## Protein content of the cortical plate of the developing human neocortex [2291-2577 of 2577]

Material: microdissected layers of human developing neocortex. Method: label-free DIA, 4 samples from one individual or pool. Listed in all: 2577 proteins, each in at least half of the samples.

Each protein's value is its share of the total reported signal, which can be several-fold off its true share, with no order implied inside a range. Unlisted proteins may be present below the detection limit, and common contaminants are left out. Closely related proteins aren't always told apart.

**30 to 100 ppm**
ACAA1
ADAM10
AGO3
ALDH18A1
CDK1
CDV3
CHD1
CUL4A
DNAH12
ECM1
ELOB
FHOD3
GOLGA3
KIFBP
LARP4B
LIMA1
MRPL21
MYH16
MYL6
NOL11
PALLD
PARP2
PSMD10
RPF2
SMNDC1
SRGAP3
TSR1
TST
TUBB1
UBE2D3
UNG
USP11
ZC3H18

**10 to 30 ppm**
A2ML1
ACOT9
ACTB
ACTL6B
ACTN1
ADPGK
ADSS2
AGO4
AHNAK
AKAP8
ALDH16A1
ANK3
ANKRD44
ANXA1
ARFGEF1
ARHGAP21
ARID1B
ARID2
ARRB2
ARX
ASPH
ATP6V1G1
BCL7C
BDH2
BPGM
BPTF
BYSL
CAMK2B
CAMLG
CCNK
CDC23
CDK2
CETN2
CHCHD2
CLIP1
CNOT7
CNTFR
COPS7B
CWC15
CXXC1
DAG1
DBI
DCUN1D1
DDX50
DHPS
DHX16
DHX8
DIP2A
DIP2B
DPP10
DPP6
DUT
ECI2
ECPAS
ESYT1
EXD2
FADS2
FAM120A
FAM32A
FERMT2
FLYWCH2
GBF1
GEMIN5
GNB4
GOLM1
GOLPH3
GPC4
GRIA2
GRWD1
H1-6
H2BC5
HAT1
HDAC1
HDAC2
HDAC3
HDAC6
HEATR1
HIKESHI
HNRNPCL1
IAH1
IGHG3
INSR
IPO8
IQGAP2
ITGB8
KDM5D
KIF5A
KLC2
KMT2A
KPNA2
KPNA4
KPNA6
LEMD3
LIG1
MAVS
MCTS2
MED24
MEPCE
MIA3
MKI67
MTCL2
MYH14
MYL6B
MYO9B
NAA50
NAV1
NAXD
NCCRP1
NCS1
NDUFS6
NEDD4
NHERF1
NMRAL1
NMT2
NOSIP
NUAK1
NUDT4B
OGFR
OTUD6B
PBX3
PCBP3
PCNX2
PDPK1
PHC3
PHYHIP
PIAS2
PIAS4
PKLR
PNP
POF1B
POU3F2
POU3F3
PPAN
PPIAL4E
PPP1R10
PPP1R2
PPP3CC
PRCC
PRKAG1
PSMB7
PSMD9
PTPRF
PTPRS
PUM2
PURA
PURB
RAB35
RAB3C
RFC1
RFX1
RFX3
RHOT2
RNF20
RPL37A
RPS27L
RTF2
RUFY1
SARS2
SCAF4
SCAF8
SCYL3
SEC24A
SEC62
SEPTIN6
SEPTIN8
SLC25A13
SMARCD3
SMC4
SORBS1
SOX13
SOX2
SP3
SPAG9
SPTLC1
SRCAP
SRPK1
STK24
SUN1
SURF4
SUZ12
SYNJ1
TAF2
TAF6L
TAF9B
TBC1D10B
TCEAL5
TJP1
TMED3
TOP2A
TPM2
TPP1
TRNT1
TSFM
UBXN4
UCKL1
VCPIP1
WASHC4
YTHDF3
ZC3H11C
ZC3HC1
ZNF629

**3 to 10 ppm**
AIF1L
AP3B1
ARPC1B
BRD2
CACTIN
CAMSAP2
CHD8
COPZ1
CSNK1D
CSTF2T
DDX4
DENR
DST
EMC7
FKBP15
GABARAP
GATM
HERC1
HNRNPA1L2
MAGI1
MAP2K1
MYH11
NCAPG
NELFA
ORC4
PDILT
PLG
PRKACA
PTBP3
PUM3
RAB1B
RAB1C
RALB
RANBP6
RRBP1
SGF29
SH3PXD2A
SMARCD2
SNX5
SYVN1
TIMM44
TMOD3
UHRF1
USP4
YTHDF1
ZNF219

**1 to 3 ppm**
DOCK1
FLNC
GINS1
MAGED1
PRIM2
PRPSAP1
SUCLG2